## Macaca mulatta Catalase (CAT) [G7NDL6]

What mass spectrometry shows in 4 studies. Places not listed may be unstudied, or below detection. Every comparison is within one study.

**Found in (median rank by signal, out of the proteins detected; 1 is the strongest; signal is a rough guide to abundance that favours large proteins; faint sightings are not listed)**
kidney [no. 43 of 5900 (1 study)]
adrenal gland [no. 130 of 7100 (1 study)]
spleen [no. 120 of 6400 (1 study)]
lung [no. 120 of 6200 (1 study)]
duodenum [no. 130 of 5900 (1 study)]
femoral vein [no. 100 of 3300 (1 study)]
thymus [no. 230 of 6800 (1 study)]
carotid artery [no. 220 of 4500 (1 study)]
cecum [no. 330 of 6500 (1 study)]
thyroid gland [no. 290 of 5000 (1 study)]
stomach [no. 350 of 6600 (1 study)]
ileocecum [no. 340 of 5300 (1 study)]
femoral artery [no. 280 of 3500 (1 study)]
fallopian tube [no. 430 of 6400 (1 study)]
facial skin [no. 370 of 3400 (1 study)]
heart [no. 380 of 3300 (1 study)]
aortic arch [no. 490 of 4800 (1 study)]
pancreas [no. 590 of 5300 (1 study)]
seminal plasma [no. 400 of 1600 (1 study)]
skin of back [no. 780 of 5300 (1 study)]
pituitary gland [no. 1000 of 7200 (1 study)]
uterus [no. 860 of 4800 (1 study)]
skeletal muscle [no. 650 of 2000 (1 study)]
ovary [no. 1000 of 4400 (1 study)]
hypothalamus [no. 1600 of 6100 (1 study)]
hippocampus [no. 1600 of 5800 (1 study)]
entorhinal cortex [no. 810 of 1300 (1 study)]
supramarginal gyrus [no. 2000 of 6200 (1 study)]
frontal pole [no. 2000 of 6000 (1 study)]
superior temporal gyrus [no. 2200 of 6000 (1 study)]

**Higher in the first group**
albumin-depleted amniotic fluid from pregnant rhesus macaques | gestation day 110 vs day 85 | 1.5× (n=7)
ovary of female rhesus macaques | elderly (23-27 years) vs juvenile (3 years) | 3.5× (n=4)